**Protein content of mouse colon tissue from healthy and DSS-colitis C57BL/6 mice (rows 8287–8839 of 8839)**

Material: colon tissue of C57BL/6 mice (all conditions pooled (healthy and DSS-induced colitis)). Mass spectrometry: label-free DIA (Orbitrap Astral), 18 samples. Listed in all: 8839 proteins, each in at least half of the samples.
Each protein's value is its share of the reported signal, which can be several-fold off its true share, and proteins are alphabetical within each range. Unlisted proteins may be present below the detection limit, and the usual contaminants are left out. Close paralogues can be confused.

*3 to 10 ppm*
Gene	Protein
Anln	Anillin
Apc	Adenomatous polyposis coli protein
Arg1	Arginase-1
Arhgap23	Rho GTPase-activating protein 23
Arhgef37	Rho guanine nucleotide exchange factor 37
Ash1l	Histone-lysine N-methyltransferase ASH1L
Atg4d	Cysteine protease ATG4D
Bnip5	Protein BNIP5
Calcb	Calcitonin gene-related peptide 2
Camkk1	Calcium/calmodulin-dependent protein kinase kinase 1
Card10	Caspase recruitment domain-containing protein 10
Ccdc88a	Girdin
Cd300lg	CMRF35-like molecule 9
Cd302	CD302 antigen
Cd37	Leukocyte antigen CD37
Ceacam2	Cell adhesion molecule CEACAM2
Cep135	Centrosomal protein of 135 kDa
Cfap298	Cilia- and flagella-associated protein 298
Chd9	Chromodomain-helicase-DNA-binding protein 9
Cir1	Corepressor interacting with RBPJ 1
Ckap2	Cytoskeleton-associated protein 2
Clk4	Dual specificity protein kinase CLK4
Cmklr1	Chemerin-like receptor 1
Cntnap1	Contactin-associated protein 1
Col8a1	Collagen alpha-1(VIII) chain
Dact3	Dapper homolog 3
Dusp11	RNA/RNP complex-1-interacting phosphatase
Ecd	Protein ecdysoneless homolog
Emsy	BRCA2-interacting transcriptional repressor EMSY
Endov	Endonuclease V
Entpd8	Ectonucleoside triphosphate diphosphohydrolase 8
Erf	ETS domain-containing transcription factor ERF
Fem1aa	Protein fem-1 homolog A-A
Fhip2b	FHF complex subunit HOOK-interacting protein 2B
Foxd2	Forkhead box protein D2
Ggt1	Glutathione hydrolase 1 proenzyme
Gprin3	G protein-regulated inducer of neurite outgrowth 3
Hdac8	Histone deacetylase 8
Ift81	Intraflagellar transport protein 81 homolog
Inip	SOSS complex subunit C
Irag2	Inositol 1,4,5-triphosphate receptor associated 2
Irf7	Interferon regulatory factor 7
Jam2	Junctional adhesion molecule B
Jarid2	Protein Jumonji
Kcnj8	ATP-sensitive inward rectifier potassium channel 8
Kdm2b	Lysine-specific demethylase 2B
Kif14	Kinesin-like protein KIF14
Kif20a	Kinesin-like protein KIF20A
Kif20b	Kinesin-like protein KIF20B
Lcat	Phosphatidylcholine-sterol acyltransferase
Lrrc17	Leucine-rich repeat-containing protein 17
Lynx1	Ly-6/neurotoxin-like protein 1
Maff	Transcription factor MafF
Mb21d2	Nucleotidyltransferase MB21D2
Med13	Mediator of RNA polymerase II transcription subunit 13
Med31	Mediator of RNA polymerase II transcription subunit 31
Mib2	E3 ubiquitin-protein ligase MIB2
Mid2	Probable E3 ubiquitin-protein ligase MID2
Mnt	Max-binding protein MNT
Mphosph8	M-phase phosphoprotein 8
Mpz	Myelin protein P0
Msh3	DNA mismatch repair protein Msh3
Msl2	E3 ubiquitin-protein ligase MSL2
Mtfr1	Mitochondrial fission regulator 1
Nacc2	Nucleus accumbens-associated protein 2
Narf	Nuclear prelamin A recognition factor
Ndc80	Kinetochore protein NDC80 homolog
Neurl4	Neuralized-like protein 4
Nsmaf	Protein FAN
Ofd1	Centriole and centriolar satellite protein OFD1
P01881	Ig delta chain C region secreted form
Pbx2	Pre-B-cell leukemia transcription factor 2
Pcdhga4	Protocadherin gamma-A4
Pla2g12a	Group XIIA secretory phospholipase A2
Plaur	Urokinase plasminogen activator surface receptor
Plekha3	Pleckstrin homology domain-containing family A member 3
Plekhm2	Pleckstrin homology domain-containing family M member 2
Plscr4	Phospholipid scramblase 4
Pomt2	Protein O-mannosyl-transferase 2
Prkar1b	cAMP-dependent protein kinase type I-beta regulatory subunit
Prr12	Proline-rich protein 12
R3hdm2	R3H domain-containing protein 2
Ralgds	Ral guanine nucleotide dissociation stimulator
Rasal3	RAS protein activator like-3
Rasl12	Ras-like protein family member 12
Reep1	Receptor expression-enhancing protein 1
Rerg	Ras-related and estrogen-regulated growth inhibitor
Ret	Proto-oncogene tyrosine-protein kinase receptor Ret
Rfx3	Transcription factor RFX3
Rilp	Rab-interacting lysosomal protein
Rit1	GTP-binding protein Rit1
Scai	Protein SCAI
Scara5	Scavenger receptor class A member 5
Serpina3f	Serine protease inhibitor A3F
Shisa2	Protein shisa-2 homolog
Sik2	Serine/threonine-protein kinase SIK2
Slc22a1	Solute carrier family 22 member 1
Slc25a29	Mitochondrial basic amino acids transporter
Slc41a3	Solute carrier family 41 member 3
Snx21	Sorting nexin-21
Spock2	Testican-2
Spta1	Spectrin alpha chain, erythrocytic 1
Srr	Serine racemase
Supt20h	Transcription factor SPT20 homolog
Suv39h2	Histone-lysine N-methyltransferase SUV39H2
Tbc1d32	Protein broad-minded
Tfdp1	Transcription factor Dp-1
Tlr2	Toll-like receptor 2
Tmem220	Transmembrane protein 220
Tmem39b	Transmembrane protein 39B
Topbp1	DNA topoisomerase 2-binding protein 1
Tpst2	Protein-tyrosine sulfotransferase 2
Ttc28	Tetratricopeptide repeat protein 28
Ttk	Dual specificity protein kinase TTK
Ttyh3	Protein tweety homolog 3
Ugt2b17	UDP-glucuronosyltransferase 2B17
Vipr2	Vasoactive intestinal polypeptide receptor 2
Vsig2	V-set and immunoglobulin domain-containing protein 2
Wdr83	WD repeat domain-containing protein 83
Wtip	Wilms tumor protein 1-interacting protein
Zbtb11	Zinc finger and BTB domain-containing protein 11
Zcchc9	Zinc finger CCHC domain-containing protein 9
Zeb2	Zinc finger E-box-binding homeobox 2
Zfp36	mRNA decay activator protein ZFP36
Zfyve26	Zinc finger FYVE domain-containing protein 26
Znf106	Zinc finger protein 106
Znf740	Zinc finger protein 740
Znhit3	Zinc finger HIT domain-containing protein 3

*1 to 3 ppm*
Symbol	Protein name
Abcb1b	ATP-dependent translocase ABCB1
Abcc10	ATP-binding cassette sub-family C member 10
Abcg3	ATP-binding cassette sub-family G member 3
Abl2	Tyrosine-protein kinase ABL2
Acod1	Cis-aconitate decarboxylase
Acss3	Acyl-CoA synthetase short-chain family member 3, mitochondrial
Adam22	Disintegrin and metalloproteinase domain-containing protein 22
Adat1	tRNA-specific adenosine deaminase 1
Adcy7	Adenylate cyclase type 7
Adgrl3	Adhesion G protein-coupled receptor L3
Adra2a	Alpha-2A adrenergic receptor
Aebp2	Zinc finger protein AEBP2
Ago3	Protein argonaute-3
Ahi1	Jouberin
Aldh3a1	Aldehyde dehydrogenase, dimeric NADP-preferring
Alox12	Polyunsaturated fatty acid lipoxygenase ALOX12
Als2	Alsin
Ankrd11	Ankyrin repeat domain-containing protein 11
Anks3	Ankyrin repeat and SAM domain-containing protein 3
Arhgap39	Rho GTPase-activating protein 39
Arhgap8	Rho GTPase-activating protein 8
Asb2	Ankyrin repeat and SOCS box protein 2
Asb3	Ankyrin repeat and SOCS box protein 3
Atad5	ATPase family AAA domain-containing protein 5
Atg4c	Cysteine protease ATG4C
Atp2b2	Plasma membrane calcium-transporting ATPase 2
Atp6v1g2	V-type proton ATPase subunit G 2
Atpsckmt	ATP synthase subunit C lysine N-methyltransferase
Atrn	Attractin
Auts2	Autism susceptibility gene 2 protein homolog
Bank1	B-cell scaffold protein with ankyrin repeats
Bbs2	BBSome complex member BBS2
Bbs7	BBSome complex member BBS7
Bcl2l11	Bcl-2-like protein 11
Bcor	BCL-6 corepressor
Bdkrb2	B2 bradykinin receptor
Bend3	BEN domain-containing protein 3
Bhlha15	Class A basic helix-loop-helix protein 15
Bmper	BMP-binding endothelial regulator protein
Bub1b	Mitotic checkpoint serine/threonine-protein kinase BUB1 beta
C1qtnf1	Complement C1q tumor necrosis factor-related protein 1
C1qtnf2	Complement C1q tumor necrosis factor-related protein 2
Ca6	Carbonic anhydrase 6
Cacna1c	Voltage-dependent L-type calcium channel subunit alpha-1C
Cacnb2	Voltage-dependent L-type calcium channel subunit beta-2
Calhm5	Calcium homeostasis modulator protein 5
Camsap1	Calmodulin-regulated spectrin-associated protein 1
Ccdc117	Coiled-coil domain-containing protein 117
Ccdc28b	Coiled-coil domain-containing protein 28B
Ccdc69	Coiled-coil domain-containing protein 69
Ccdc80	Coiled-coil domain-containing protein 80
Cckar	Cholecystokinin receptor type A
Ccl28	C-C motif chemokine 28
Ccl8	C-C motif chemokine 8
Cd72	B-cell differentiation antigen CD72
Cdca3	Cell division cycle-associated protein 3
Cdk15	Cyclin-dependent kinase 15
Cdkn1a	Cyclin-dependent kinase inhibitor 1
Cdkn2b	Cyclin-dependent kinase 4 inhibitor B
Cenpb	Major centromere autoantigen B
Cenpu	Centromere protein U
Cep97	Centrosomal protein of 97 kDa
Chfr	E3 ubiquitin-protein ligase CHFR
Chpf	Chondroitin sulfate synthase 2
Clcn6	H(+)/Cl(-) exchange transporter 6
Clk2	Dual specificity protein kinase CLK2
Cma1	Chymase
Cntnap2	Contactin-associated protein-like 2
Col16a1	Collagen alpha-1(XVI) chain
Col6a6	Collagen alpha-6(VI) chain
Cop1	E3 ubiquitin-protein ligase COP1
Cpa3	Mast cell carboxypeptidase A
Cplx1	Complexin-1
Cpne4	Copine-4
Cracr2b	EF-hand calcium-binding domain-containing protein 4A
Crppa	D-ribitol-5-phosphate cytidylyltransferase
Cul9	Cullin-9
Cxcl9	C-X-C motif chemokine 9
Cyp2w1	Cytochrome P450 2W1
Dcaf6	DDB1- and CUL4-associated factor 6
Dcun1d3	DCN1-like protein 3
Ddx59	Probable ATP-dependent RNA helicase DDX59
Dgat2	Diacylglycerol O-acyltransferase 2
Dhx40	Probable ATP-dependent RNA helicase DHX40
Diaph3	Protein diaphanous homolog 3
Dlc1	Rho GTPase-activating protein 7
Dnaaf9	Dynein axonemal assembly factor 9
Dnajb9	DnaJ homolog subfamily B member 9
Dnajc15	DnaJ homolog subfamily C member 15
Dnajc22	DnaJ homolog subfamily C member 22
Dpep2	Dipeptidase 2
Dstyk	Dual serine/threonine and tyrosine protein kinase
Dtx3	Probable E3 ubiquitin-protein ligase DTX3
Dusp22	Dual specificity protein phosphatase 22
Dusp6	Dual specificity protein phosphatase 6
Dync2li1	Cytoplasmic dynein 2 light intermediate chain 1
E2f3	Transcription factor E2F3
Ecscr	Endothelial cell-specific chemotaxis regulator
Edrf1	Erythroid differentiation-related factor 1
Eeig2	EEIG family member 2
Egflam	Pikachurin
Epb42	Protein 4.2
Epha1	Ephrin type-A receptor 1
Ezh1	Histone-lysine N-methyltransferase EZH1
Faap100	Fanconi anemia core complex-associated protein 100
Fam117b	Protein FAM117B
Fam135a	Protein FAM135A
Fam13a	Protein FAM13A
Fancd2	Fanconi anemia group D2 protein homolog
Fanci	Fanconi anemia group I protein homolog
Fbrs	Probable fibrosin-1
Fbxo11	F-box only protein 11
Fbxo9	F-box only protein 9
Fcrla	Fc receptor-like A
Fggy	FGGY carbohydrate kinase domain-containing protein
Fignl1	Fidgetin-like protein 1
Fkbp14	Peptidyl-prolyl cis-trans isomerase FKBP14
Fmo4	Dimethylaniline monooxygenase [N-oxide-forming] 4
Fn3k	Fructosamine-3-kinase
Foxj2	Forkhead box protein J2
Foxj3	Forkhead box protein J3
Fv1	Friend virus susceptibility protein 1
Gfra3	GDNF family receptor alpha-3
Ggnbp2	Gametogenetin-binding protein 2
Ggt7	Glutathione hydrolase 7
Ggta1	N-acetyllactosaminide alpha-1,3-galactosyltransferase
Ghrl	Appetite-regulating hormone
Gimap8	GTPase IMAP family member 8
Gngt2	Guanine nucleotide-binding protein G(I)/G(S)/G(O) subunit gamma-T2
Gpatch4	G patch domain-containing protein 4
Gpr155	Lysosomal cholesterol signaling protein
Gprasp2	G-protein coupled receptor-associated sorting protein 2
Gprin1	G protein-regulated inducer of neurite outgrowth 1
Gstcd	Glutathione S-transferase C-terminal domain-containing protein
Gtpbp6	Putative GTP-binding protein 6
Haus1	HAUS augmin-like complex subunit 1
Herpud2	Homocysteine-responsive endoplasmic reticulum-resident ubiquitin-like domain member 2 protein
Hgf	Hepatocyte growth factor
Hic1	Hypermethylated in cancer 1 protein
Hivep2	Transcription factor HIVEP2
Hps3	BLOC-2 complex member HPS3
Ift52	Intraflagellar transport protein 52 homolog
Igfbp3	Insulin-like growth factor-binding protein 3
Igkv2-112	Immunoglobulin kappa variable 2-112
Il33	Interleukin-33
Il4i1	L-amino-acid oxidase
Immp2l	Mitochondrial inner membrane protease subunit 2
Incenp	Inner centromere protein
Irak1	Interleukin-1 receptor-associated kinase 1
Irf1	Interferon regulatory factor 1
Irs1	Insulin receptor substrate 1
Jade1	Protein Jade-1
Jade2	E3 ubiquitin-protein ligase Jade-2
Jak3	Tyrosine-protein kinase JAK3
Jcad	Junctional cadherin 5-associated protein
Kansl2	KAT8 regulatory NSL complex subunit 2
Kansl3	KAT8 regulatory NSL complex subunit 3
Katnip	Katanin-interacting protein
Kbtbd8	Kelch repeat and BTB domain-containing protein 8
Kcnn3	Small conductance calcium-activated potassium channel protein 3
Kctd6	BTB/POZ domain-containing protein KCTD6
Kdm5b	Lysine-specific demethylase 5B
Kif5c	Kinesin heavy chain isoform 5C
Kifc3	Kinesin-like protein KIFC3
Klhl20	Kelch-like protein 20
Kmt2a	Histone-lysine N-methyltransferase 2A
Kmt2b	Histone-lysine N-methyltransferase 2B
Lag3	Lymphocyte activation gene 3 protein
Lcorl	Ligand-dependent nuclear receptor corepressor-like protein
Ldaf1	Lipid droplet assembly factor 1
Leng1	Leukocyte receptor cluster member 1 homolog
Lin9	Protein lin-9 homolog
Loxl3	Lysyl oxidase homolog 3
Lratd1	Protein LRATD1
Lrrc66	Leucine-rich repeat-containing protein 66
Ltbp3	Latent-transforming growth factor beta-binding protein 3
Mafg	Transcription factor MafG
Map3k1	Mitogen-activated protein kinase kinase kinase 1
Map3k3	Mitogen-activated protein kinase kinase kinase 3
Mapk8ip3	C-Jun-amino-terminal kinase-interacting protein 3
Masp1	Mannan-binding lectin serine protease 1
Mcoln2	Mucolipin-2
Mettl25	Probable methyltransferase-like protein 25
Mga	MAX gene-associated protein
Mlxipl	Carbohydrate-responsive element-binding protein
Mmp15	Matrix metalloproteinase-15
Mmp17	Matrix metalloproteinase-17
Mmp8	Neutrophil collagenase
Mpnd	MPN domain-containing protein
Msln	Mesothelin
Mst1	Hepatocyte growth factor-like protein
Mtcl2	Microtubule cross-linking factor 2
Mtrfr	Mitochondrial translation release factor in rescue
Myl1	Myosin light chain 1/3, skeletal muscle isoform
Myl6b	Myosin light chain 6B
Naf1	H/ACA ribonucleoprotein complex non-core subunit NAF1
Nat9	Alpha/beta-tubulin-N-acetyltransferase 9
Ncoa6	Nuclear receptor coactivator 6
Ndfip2	NEDD4 family-interacting protein 2
Nebl	LIM zinc-binding domain-containing Nebulette
Necab2	N-terminal EF-hand calcium-binding protein 2
Nefh	Neurofilament heavy polypeptide
Nek8	Serine/threonine-protein kinase Nek8
Neu3	Sialidase-3
Neurl3	E3 ubiquitin-protein ligase NEURL3
Nfatc3	Nuclear factor of activated T-cells, cytoplasmic 3
Nfkbie	NF-kappa-B inhibitor epsilon
Nlrp1a	NACHT, LRR and PYD domains-containing protein 1a
Nlrp1b	NACHT, LRR and PYD domains-containing protein 1b allele 2
Nnmt	Nicotinamide N-methyltransferase
Nos1ap	Carboxyl-terminal PDZ ligand of neuronal nitric oxide synthase protein
Npdc1	Neural proliferation differentiation and control protein 1
Nr1d1	Nuclear receptor subfamily 1 group D member 1
Nrde2	Nuclear exosome regulator NRDE2
Odf2	Outer dense fiber protein 2
Ogg1	N-glycosylase/DNA lyase
Omg	Oligodendrocyte-myelin glycoprotein
Oscp1	Protein OSCP1
P3h2	Prolyl 3-hydroxylase 2
Pabir1	P2R1A-PPP2R2A-interacting phosphatase regulator 1
Pacc1	Proton-activated chloride channel
Paip2b	Polyadenylate-binding protein-interacting protein 2B
Palmd	Palmdelphin
Parp16	Protein mono-ADP-ribosyltransferase PARP16
Paxx	Protein PAXX
Pbx3	Pre-B-cell leukemia transcription factor 3
Pclaf	PCNA-associated factor
Pcnx3	Pecanex-like protein 3
Pdcd7	Programmed cell death protein 7
Pde4a	3',5'-cyclic-AMP phosphodiesterase 4A
Per1	Period circadian protein homolog 1
Pgcka1	PDCD10 and GCKIII kinases-associated protein 1
Pias2	E3 SUMO-protein ligase PIAS2
Pigl	N-acetylglucosaminyl-phosphatidylinositol de-N-acetylase
Pik3ip1	Phosphoinositide-3-kinase-interacting protein 1
Pitpnm2	Membrane-associated phosphatidylinositol transfer protein 2
Pja2	E3 ubiquitin-protein ligase Praja-2
Pla2r1	Secretory phospholipase A2 receptor
Plat	Tissue-type plasminogen activator
Plekhh2	Pleckstrin homology domain-containing family H member 2
Plin2	Perilipin-2
Plxnb1	Plexin-B1
Plxnc1	Plexin-C1
Pnliprp1	Inactive pancreatic lipase-related protein 1
Pold4	DNA polymerase delta subunit 4
Polg2	DNA polymerase subunit gamma-2
Ppp1r16a	Protein phosphatase 1 regulatory subunit 16A
Prelid2	PRELI domain-containing protein 2
Proz	Vitamin K-dependent protein Z
Psd	PH and SEC7 domain-containing protein 1
Ptov1	Prostate tumor-overexpressed gene 1 protein homolog
Ptpro	Receptor-type tyrosine-protein phosphatase O
Pwwp2a	PWWP domain-containing protein 2A
Pxmp2	Peroxisomal membrane protein 2
Pyroxd2	Pyridine nucleotide-disulfide oxidoreductase domain-containing protein 2
Q9CX25	Uncharacterized protein C10orf143 homolog
R3hcc1	R3H and coiled-coil domain-containing protein 1
Rab11fip4	Rab11 family-interacting protein 4
Racgap1	Rac GTPase-activating protein 1
Rad51ap1	RAD51-associated protein 1
Ranbp6	Ran-binding protein 6
Rapgef5	Rap guanine nucleotide exchange factor 5
Rb1cc1	RB1-inducible coiled-coil protein 1
Rbp7	Retinoid-binding protein 7
Recql5	ATP-dependent DNA helicase Q5
Reg1	Lithostathine-1
Rftn2	Raftlin-2
Rgl3	Ral guanine nucleotide dissociation stimulator-like 3
Rhbdf1	Inactive rhomboid protein 1
Rilpl1	RILP-like protein 1
Riok1	Serine/threonine-protein kinase RIO1
Rlim	E3 ubiquitin-protein ligase RLIM
Rnase1	Ribonuclease pancreatic
Rnf135	E3 ubiquitin-protein ligase RNF135
Rnf169	E3 ubiquitin-protein ligase RNF169
Rnf34	E3 ubiquitin-protein ligase RNF34
Rnf5	E3 ubiquitin-protein ligase RNF5
Rnf6	E3 ubiquitin-protein ligase RNF6
Rnpepl1	Aminopeptidase RNPEPL1
Rpp25	Ribonuclease P protein subunit p25
Rsad2	S-adenosylmethionine-dependent nucleotide dehydratase RSAD2
Rsrp1	Arginine/serine-rich protein 1
Rtn4rl2	Reticulon-4 receptor-like 2
Runx1	Runt-related transcription factor 1
Rwdd2b	RWD domain-containing protein 2B
Rybp	RING1 and YY1-binding protein
Ryr2	Ryanodine receptor 2
Scarf1	Scavenger receptor class F member 1
Scn2a	Sodium channel protein type 2 subunit alpha
Scube1	Signal peptide, CUB and EGF-like domain-containing protein 1
Sdk2	Protein sidekick-2
Sema7a	Semaphorin-7A
Senp6	Sentrin-specific protease 6
Senp8	Sentrin-specific protease 8
Serac1	Protein SERAC1
Serpini2	Serpin I2
Shprh	E3 ubiquitin-protein ligase SHPRH
Sla	Src-like-adapter
Slc16a7	Monocarboxylate transporter 2
Slc20a2	Sodium-dependent phosphate transporter 2
Slc25a26	Mitochondrial S-adenosylmethionine carrier protein
Slc25a28	Mitoferrin-2
Slc35e2a	Solute carrier family 35 member E2A
Slc35g2	Solute carrier family 35 member G2
Slc43a2	Large neutral amino acids transporter small subunit 4
Slfn2	Schlafen family member 2
Smim11	Small integral membrane protein 11
Smyd4	Protein-lysine N-methyltransferase SMYD4
Snph	Syntaphilin
Snrnp35	U11/U12 small nuclear ribonucleoprotein 35 kDa protein
Snx16	Sorting nexin-16
Snx19	Sorting nexin-19
Snx25	Sorting nexin-25
Spc25	Kinetochore protein Spc25
Spi1	Transcription factor PU.1
Spire2	Protein spire homolog 2
Srfbp1	Serum response factor-binding protein 1
Srpx	Sushi-repeat-containing protein SRPX
Stap1	Signal-transducing adaptor protein 1
Ston2	Stonin-2
Stx11	Syntaxin-11
Stx1a	Syntaxin-1A
Szt2	KICSTOR complex protein SZT2
Tanc2	Protein TANC2
Tasor2	Protein TASOR 2
Tatdn3	Putative deoxyribonuclease TATDN3
Tbc1d8	TBC1 domain family member 8
Tc2n	Tandem C2 domains nuclear protein
Tcf12	Transcription factor 12
Tent4a	Terminal nucleotidyltransferase 4A
Tepsin	AP-4 complex accessory subunit Tepsin
Tfpt	TCF3 fusion partner homolog
Tgm4	Protein-glutamine gamma-glutamyltransferase 4
Thrsp	Thyroid hormone-inducible hepatic protein
Tiam1	Rho guanine nucleotide exchange factor TIAM1
Tinf2	TERF1-interacting nuclear factor 2
Tlr1	Toll-like receptor 1
Tmem171	Transmembrane protein 171
Tmem53	Transmembrane protein 53
Tmem67	Meckelin
Tnfrsf21	Tumor necrosis factor receptor superfamily member 21
Tnfsf13	Tumor necrosis factor ligand superfamily member 13
Tnks	Poly [ADP-ribose] polymerase tankyrase-1
Tnrc6c	Trinucleotide repeat-containing gene 6C protein
Topors	E3 ubiquitin-protein ligase Topors
Tpbgl	Trophoblast glycoprotein-like
Tpgs1	Tubulin polyglutamylase complex subunit 1
Traf3ip3	TRAF3-interacting JNK-activating modulator
Traf5	TNF receptor-associated factor 5
Trdmt1	tRNA (cytosine(38)-C(5))-methyltransferase
Trim27	Zinc finger protein RFP
Trmt44	Probable tRNA (uracil-O(2)-)-methyltransferase
Trpt1	tRNA 2'-phosphotransferase 1
Ttyh2	Protein tweety homolog 2
Tubgcp5	Gamma-tubulin complex component 5
Tubgcp6	Gamma-tubulin complex component 6
Ubash3b	Ubiquitin-associated and SH3 domain-containing protein B
Ube2e2	Ubiquitin-conjugating enzyme E2 E2
Ubxn2a	UBX domain-containing protein 2A
Unc5b	Netrin receptor UNC5B
Upk1b	Uroplakin-1b
Upk3b	Uroplakin-3b
Usp18	Ubl carboxyl-terminal hydrolase 18
Usp42	Ubiquitin carboxyl-terminal hydrolase 42
Usp45	Ubiquitin carboxyl-terminal hydrolase 45
Usp46	Ubiquitin carboxyl-terminal hydrolase 46
Usp53	Ubiquitin carboxyl-terminal hydrolase 53
Vav2	Guanine nucleotide exchange factor VAV2
Vav3	Guanine nucleotide exchange factor VAV3
Vezt	Vezatin
Vsig1	V-set and immunoglobulin domain-containing protein 1
Wdr54	WD repeat-containing protein 54
Wrap73	WD repeat-containing protein WRAP73
Zap70	Tyrosine-protein kinase ZAP-70
Zbtb20	Zinc finger and BTB domain-containing protein 20
Zcchc4	rRNA N(6)-adenosine-methyltransferase ZCCHC4
Zcchc7	Zinc finger CCHC domain-containing protein 7
Zdhhc12	Palmitoyltransferase ZDHHC12
Zfp292	Zinc finger protein 292
Zfp62	Zinc finger protein 62
Zhx3	Zinc fingers and homeoboxes protein 3
Znf131	Zinc finger protein 131
Znf24	Zinc finger protein 24
Znf48	Zinc finger protein 48
Znf652	Zinc finger protein 652
Znf672	Zinc finger protein 672
Znf768	Zinc finger protein 768
Znf865	Zinc finger protein 865

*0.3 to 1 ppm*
Symbol	Name
Anks6	Ankyrin repeat and SAM domain-containing protein 6
Arhgef39	Rho guanine nucleotide exchange factor 39
Armc5	Armadillo repeat-containing protein 5
Bmp1	Bone morphogenetic protein 1
Cdr2l	Cerebellar degeneration-related protein 2-like
Cenpe	Centromere-associated protein E
Cibar1	CBY1-interacting BAR domain-containing protein 1
Elovl6	Very long chain fatty acid elongase 6
Enpp2	Autotaxin
Erich5	Glutamate-rich protein 5
Fchsd1	F-BAR and double SH3 domains protein 1
Fgl1	Fibrinogen-like protein 1
Habp2	Factor VII-activating protease
Hdac5	Histone deacetylase 5
Igsf10	Immunoglobulin superfamily member 10
Klk1b22	Kallikrein 1-related peptidase b22
Loxl4	Lysyl oxidase homolog 4
Macrod2	ADP-ribose glycohydrolase MACROD2
Mmp19	Matrix metalloproteinase-19
Mogat2	2-acylglycerol O-acyltransferase 2
Noct	Nocturnin
Npat	Protein NPAT
Npnt	Nephronectin
Pdia2	Protein disulfide-isomerase A2
Pkia	cAMP-dependent protein kinase inhibitor alpha
Prkd1	Serine/threonine-protein kinase D1
Pttg1	Securin
Ptx3	Pentraxin-related protein PTX3
Rfesd	Rieske domain-containing protein
Rnf146	E3 ubiquitin-protein ligase RNF146
Siglec12	Sialic acid-binding Ig-like lectin 12
Trps1	Zinc finger transcription factor Trps1
Vasn	Vasorin
Wrn	Bifunctional 3'-5' exonuclease/ATP-dependent helicase WRN
Xylt1	Xylosyltransferase 1
Znf280d	Zinc finger protein 280D

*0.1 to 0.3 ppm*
Gene	Description
Chst2	Carbohydrate sulfotransferase 2